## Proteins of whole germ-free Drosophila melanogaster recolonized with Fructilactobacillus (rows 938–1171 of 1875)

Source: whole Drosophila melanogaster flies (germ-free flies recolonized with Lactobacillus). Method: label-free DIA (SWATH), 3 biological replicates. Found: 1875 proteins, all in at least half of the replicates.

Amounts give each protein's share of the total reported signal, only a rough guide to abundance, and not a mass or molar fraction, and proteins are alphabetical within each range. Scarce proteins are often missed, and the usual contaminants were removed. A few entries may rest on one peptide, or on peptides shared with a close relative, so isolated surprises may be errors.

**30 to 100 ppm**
- Acat1 – Acetyl-CoA acetyltransferase 1, isoform A
- Acsf2 – Medium-chain acyl-CoA ligase ACSF2, mitochondrial
- AdSL – Adenylosuccinate lyase
- AlaRS – Alanine--tRNA ligase, cytoplasmic
- Alp10 – Alkaline phosphatase
- anon-WO0118547.398 – LD45254p
- AP-2alpha – AP-2 complex subunit alpha
- Apoltp – Apolipoprotein lipid transfer particle
- Arc1 – Activity-regulated cytoskeleton associated protein 1
- Arl8 – ADP-ribosylation factor-like protein 8
- asrij – OCIA domain-containing protein 1
- atilla – Protein quiver
- ATPsynbetaL – ATP synthase subunit beta
- bb8 – Glutamate dehydrogenase
- BcDNA.GH02439 – BcDNA.GH02439
- BcDNA:RH54117 – Uncharacterized protein, isoform C
- ben – Ubiquitin-conjugating enzyme E2 N
- BEST:GH12586 – SHSP domain-containing protein
- BEST:LD29996 – GH21273p
- beta'COP – Coatomer subunit beta'
- betaTub56D – Tubulin beta-1 chain
- betaTub97EF – Tubulin beta chain
- BG642167 – BG642167
- bgm – Very long-chain-fatty-acid--CoA ligase bubblegum
- bic – Transcription factor BTF3
- BomBc2 – Bomanin bicipital 2, isoform A
- BVR – NAD(P)-bd_dom domain-containing protein
- c-SPH35 – Peptidase S1 domain-containing protein
- ca – Claret, isoform A
- CAH7 – Carbonic anhydrase
- Calx – Na/Ca-exchange protein, isoform G
- CCT5 – Chaperonin containing TCP1 subunit 5, isoform A
- Cds – Phosphatidate cytidylyltransferase, photoreceptor-specific
- CG12375 – Beta-lactamase-like protein 2 homolog
- CG1523 – DDB1- and CUL4-associated factor 10 homolog
- CG2176 – VhaAC45-related protein, isoform B
- CG31063 – Nudix hydrolase domain-containing protein
- CG3107 – Presequence protease, mitochondrial
- CG4928 – UNC93-like protein
- CG5171-RC – Trehalose 6-phosphate phosphatase
- CG5790 – non-specific serine/threonine protein kinase
- CG7639 – SAM50-like protein CG7639
- CG7766 – Probable phosphorylase b kinase regulatory subunit alpha
- CG8306 – Putative fatty acyl-CoA reductase CG8306
- CG9231 – UPF0389 protein CG9231
- CIAPIN1 – Anamorsin homolog
- Cmpk – UMP-CMP kinase
- Cont – Contactin
- Cpr72Ec – Cuticular protein 72Ec
- CPT2 – Carn_acyltransf domain-containing protein
- CRAT – Carn_acyltransf domain-containing protein
- CRMP – Amidohydro-rel domain-containing protein
- CSN3 – COP9 signalosome complex subunit 3
- CT30701 – MFS domain-containing protein
- CT30783 – MFS domain-containing protein
- CtsF – Cathepsin F
- Cul3 – CULLIN_2 domain-containing protein
- Cyp28d1 – Probable cytochrome P450 28d1
- Cyp4d1 – Cytochrome P450 4d1
- Cyp9f2 – Probable cytochrome P450 9f2
- Cyt-c-d – Cytochrome c-1
- D1 – Chromosomal protein D1
- Df31 – Anon1A4
- DhpD – Guanine deaminase
- Dic1 – BcDNA.GH02431
- Dmel\CG10098 – LD30995p
- Dmel\CG10126 – GH08978p
- Dmel\CG10237 – CRAL-TRIO domain-containing protein
- Dmel\CG10472 – Peptidase S1 domain-containing protein
- Dmel\CG10514 – CHK domain-containing protein
- Dmel\CG10550 – CHK domain-containing protein
- Dmel\CG11771 – Peptidase_M3 domain-containing protein
- Dmel\CG11980 – RE51612p
- Dmel\CG12069 – UT01108p
- Dmel\CG13220 – GEO09659p1
- Dmel\CG1324 – GH11587p
- Dmel\CG1371 – Nodal modulator 3
- Dmel\CG14688 – Phytanoyl-CoA dioxygenase domain containing 1
- Dmel\CG1486 – Pyridoxal-dependent decarboxylase domain-containing protein 1
- Dmel\CG14997 – Pyr_redox_2 domain-containing protein
- Dmel\CG15531 – Fatty acid desaturase domain-containing protein
- Dmel\CG16956 – Uncharacterized protein
- Dmel\CG1774 – GH08048p
- Dmel\CG18135 – Uncharacterized protein, isoform D
- Dmel\CG31465 – Uncharacterized protein, isoform D
- Dmel\CG31548 – Ketoreductase domain-containing protein
- Dmel\CG33051 – DNA-directed RNA polymerase III subunit
- Dmel\CG34132 – Mitochondrial import inner membrane translocase subunit
- Dmel\CG42353 – GH03748p1
- Dmel\CG42564 – SCP domain-containing protein
- Dmel\CG43093 – Uncharacterized protein
- Dmel\CG43319 – Seminal fluid protein
- Dmel\CG4562 – Multidrug resistance protein 5, isoform E
- Dmel\CG5112 – Amidase domain-containing protein
- Dmel\CG5254 – EG:BACR19J1.2 protein
- Dmel\CG5399 – GH25158p
- Dmel\CG5973 – CRAL-TRIO domain-containing protein
- Dmel\CG7857 – OTU domain-containing protein
- Dmel\CG8128 – Nudix hydrolase domain-containing protein
- Dmel\CG8526 – Asparaginase
- Dmel\CG8888 – GH26015p
- Dmel\CG9149 – Acetyl-CoA acetyltransferase 2
- Dmel\CG9380 – MIP09469p
- Dmel\CG9911 – Thioredoxin domain-containing protein
- DmTOM1 – GH05942p
- dokb – RH45712p
- Egm – Complex I assembly factor Egm, mitochondrial
- eIF1A – Eukaryotic translation initiation factor 4C
- eIF2beta – Eukaryotic translation initiation factor 2 subunit 2
- eIF3b – Eukaryotic translation initiation factor 3 subunit B
- eIF3i – Eukaryotic translation initiation factor 3 subunit I
- eIF4H1 – Eukaryotic translation initiation factor 4H
- Eip55E – Gamma-cystathionase
- EloC – Elongin-C
- emb – Exportin-1
- Enoph – Enolase-phosphatase E1
- ergic53 – L-type lectin-like domain-containing protein
- Fas3 – Fasciclin-3
- fau – Protein anoxia up-regulated
- FBXL8 – F-box domain-containing protein
- flr – Actin-interacting protein 1
- fray – Non-specific serine/threonine protein kinase
- Fur1 – Furin-like protease 1, isoforms 1/1-X/2
- Galphao – G protein alpha o subunit
- Galphaq – G protein alpha q subunit
- Galt – Probable galactose-1-phosphate uridylyltransferase
- Gbs-76A – Glycogen-binding subunit 76A
- GCS2beta – Glucosidase 2 subunit beta
- GlyRS – Glycine--tRNA ligase
- Gnpda – Glucosamine-6-phosphate deaminase
- Graf – Rho GTPase-activating protein Graf
- Gs1l – Probable pseudouridine-5'-phosphatase
- GstE7 – Glutathione S transferase E7
- Hacl – 2-hydroxyacyl-CoA lyase
- Hexo2 – Beta-N-acetylhexosaminidase
- HINT1 – HIT domain-containing protein
- HIP/HIP-R – Hsc70-interacting protein 1
- Hmgcl – Hydroxymethylglutaryl-CoA lyase
- Hmt-1 – Heavy metal tolerance factor 1
- hrm – Hermes, isoform A
- Hsc70-1 – Heat shock 70 kDa protein cognate 1
- if – Integrin alpha-PS2
- inaC – Protein kinase C, eye isozyme
- Indy – Protein I'm not dead yet
- Itpr – Inositol 1,4,5-trisphosphate receptor
- jar – Myosin heavy chain 95F
- Jhbp13 – GH20621p
- Jheh2 – Epoxide hydrolase
- Kyat – Cysteine-S-conjugate beta-lyase 2
- l(1)G0320 – Signal sequence receptor subunit alpha
- l(2)efl – Protein lethal(2)essential for life
- l(2)tid – DnaJ homolog l(2)tid, mitochondrial
- L2HGDH – DAO domain-containing protein
- Lon – Lon protease homolog, mitochondrial
- Mal-A6 – Aamy domain-containing protein
- Mal-A7 – Aamy domain-containing protein
- Mcr – LD23292p
- mdcds_23070 – Uncharacterized protein
- mei-41 – Serine/threonine-protein kinase ATR
- Mitf – BHLH domain-containing protein
- Mlc-c – Myosin-2 essential light chain
- Mo25 – Protein Mo25
- Mpi – Mannose-6-phosphate isomerase
- mRpL46 – 39S ribosomal protein L46, mitochondrial
- Msr-110 – DUF3736 domain-containing protein
- Mtch – LD43650p
- Myo61F – Unconventional myosin IC
- ncm – Pre-mRNA-splicing factor CWC22 homolog
- Neurochondrin – Neurochondrin homolog
- Nlp – Nucleoplasmin-like protein
- Nt5b – 5' nucleotidase B, isoform G
- Nt5c – FI20020p1
- Obp56a – General odorant-binding protein 56a
- Obp99b – General odorant-binding protein 99b
- obst-A – LD43683p
- Ostgamma – GH11935p
- Pax – Paxillin, isoform F
- Pex6 – Peroxin 6, isoform D
- Pfrx – 6-phosphofructo-2-kinase
- Pld3 – GM01519p
- prom – Prominin, isoform D
- Prosbeta6 – Proteasome subunit beta type-1
- rad50 – DNA repair protein RAD50
- Ran – GTP-binding nuclear protein Ran
- rdgA – Eye-specific diacylglycerol kinase
- REG – LD45860p
- RhoGDI – Rho GDP-dissociation inhibitor 3
- Rop – Protein ROP
- RpL34b – 60S ribosomal protein L34
- RpL38 – Large ribosomal subunit protein eL38
- Rpn10 – 26S proteasome non-ATPase regulatory subunit 4
- Rpn12 – 26S proteasome non-ATPase regulatory subunit 8
- Rpn8 – 26S proteasome non-ATPase regulatory subunit 7
- RpS11 – Small ribosomal subunit protein uS17
- Rpt3 – AAA domain-containing protein
- Rpt4 – AAA domain-containing protein
- Rpt5 – AAA domain-containing protein
- salt – FI19428p1
- Sar1 – small monomeric GTPase
- scrt – Transcriptional repressor scratch 1
- SerRS – Seryl-tRNA synthetase
- sgg – Protein kinase shaggy
- shv – DnaJ homolog shv
- SmD3 – Small nuclear ribonucleoprotein Sm D3
- SP191 – Peptidase S1 domain-containing protein
- Spase22-23 – Signal peptidase complex subunit 3
- Spg7 – AAA domain-containing protein
- Spn42Dd – Serine protease inhibitor 42Dd
- Spn43Ab – SERPIN domain-containing protein
- Spp – SD07518p
- Stoml2 – PHB domain-containing protein
- Synd – Syndapin, isoform C
- Syt1 – Synaptotagmin 1
- Tep4 – Thioester-containing protein 4, isoform C
- TFAM – Mitochondrial transcription factor A, isoform B
- ThrRS – Threonyl-tRNA synthetase
- Tom40 – Mitochondrial import receptor subunit TOM40 homolog 1
- Trap1 – Heat shock protein 75 kDa, mitochondrial
- Tsp42Ed – Tetraspanin
- Tsp5D – Tetraspanin
- Tspo – GH02075p
- TyrRS – Tyrosine--tRNA ligase
- Ubc4 – Ubiquitin-conjugating enzyme E2-22 kDa
- Uev1A – UBC core domain-containing protein
- Ugt35C1 – UDP-glucuronosyltransferase
- und – Methionine aminopeptidase 2
- Usp14 – Ubiquitin carboxyl-terminal hydrolase
- ValRS – Valyl-tRNA synthetase
- Vha100-1 – V-type proton ATPase subunit a
- Vha36-1 – V-type proton ATPase subunit D 1
- vib – Vibrator, isoform B
- vkg – Collagen IV NC1 domain-containing protein
- vnc – N-acetyltransferase domain-containing protein
- wbl – Protein windbeutel